## Sus scrofa Late endosomal/lysosomal adaptor, MAPK and MTOR activator 3 (LAMTOR3)

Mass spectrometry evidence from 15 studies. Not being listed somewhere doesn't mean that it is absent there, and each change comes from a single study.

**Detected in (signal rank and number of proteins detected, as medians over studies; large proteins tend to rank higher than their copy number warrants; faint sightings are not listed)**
  liver: no. 1400 of 5600 (1 study)
  longissimus dorsi muscle: no. 1500 of 5100 (1 study)
  ileum: no. 1200 of 3300 (1 study)
  proximal colon: no. 1300 of 3500 (1 study)
  lung: no. 1700 of 6100 (1 study)
  cecum: no. 1300 of 3500 (1 study)
  heart left ventricle: no. 1400 of 3500 (1 study)
  lung: no. 1600 of 4600 (1 study)
  jejunum: no. 1500 of 3500 (1 study)
  stomach fundus: no. 1200 of 2400 (1 study)
  kidney: no. 1600 of 3300 (1 study)
  airway leukocytes: no. 1400 of 2400 (1 study)
  anterior pituitary cells: no. 2400 of 6400 (1 study)
  lung upper lobe: no. 1700 of 2900 (1 study)
  peripheral blood mononuclear cells: no. 1800 of 2800 (1 study)
  lung lower lobe: no. 1900 of 3200 (1 study)
  endometrium: no. 2800 of 5100 (1 study)
  pancreas: no. 3400 of 6500 (2 studies, 3300 to 3600)
  cerebral cortex: no. 2900 of 4600 (1 study)